# Canis lupus F1PRB0 – IF rod domain-containing protein

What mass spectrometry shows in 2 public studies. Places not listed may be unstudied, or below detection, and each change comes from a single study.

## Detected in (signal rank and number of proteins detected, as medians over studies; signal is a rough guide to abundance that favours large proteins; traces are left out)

* SI-6 cells (Canis lupus familiaris with Influenza A virus)  #49 of 1300 (1 study)
* MDCK cells (Canis lupus familiaris with Influenza A virus)  #72 of 1300 (1 study)

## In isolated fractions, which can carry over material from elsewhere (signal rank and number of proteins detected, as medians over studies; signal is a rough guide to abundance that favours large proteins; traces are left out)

* distal colon, mucus  #6 of 3600 (1 study)
* jejunum, mucus  #9 of 3500 (1 study)
* proximal colon, mucus  #9 of 3200 (1 study)
* ileum, mucus  #10 of 3100 (1 study)
* duodenum, mucus  #13 of 3300 (1 study)
* cecum, mucus  #240 of 2700 (1 study)